Title: Haloferax volcanii HVO_2858 (Lrp/AsnC family transcription regulator)

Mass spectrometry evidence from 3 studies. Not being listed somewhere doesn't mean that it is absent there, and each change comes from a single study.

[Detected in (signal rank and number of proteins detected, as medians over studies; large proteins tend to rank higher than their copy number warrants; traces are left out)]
* cultured cells: #740 of 2100 (2 studies, 620 to 860)

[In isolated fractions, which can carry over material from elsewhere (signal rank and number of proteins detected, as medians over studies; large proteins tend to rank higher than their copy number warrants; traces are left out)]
* cultured cells, soluble fraction: #280 of 2200 (1 study)
* cultured cells, membranes: #650 of 2200 (1 study)